pafah1b2 (Platelet-activating factor acetylhydrolase IB subunit alpha2), Danio rerio

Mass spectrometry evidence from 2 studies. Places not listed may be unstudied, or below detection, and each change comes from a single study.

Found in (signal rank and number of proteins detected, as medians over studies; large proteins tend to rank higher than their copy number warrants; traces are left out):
* atrium	rank 3100 of 5300 (1 study)
* ventricle	rank 3500 of 5000 (1 study)
* PAC2 cells	rank 4100 of 6400 (1 study)

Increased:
* day 28 (late stationary phase) vs day 4 (early exponential phase) — zebrafish PAC2 embryonic cell line cultured cells — 2.2× (n=3)
* day 18 (early stationary phase) vs day 7 (mid-exponential phase) — zebrafish PAC2 embryonic cell line cultured cells — 1.8× (n=3)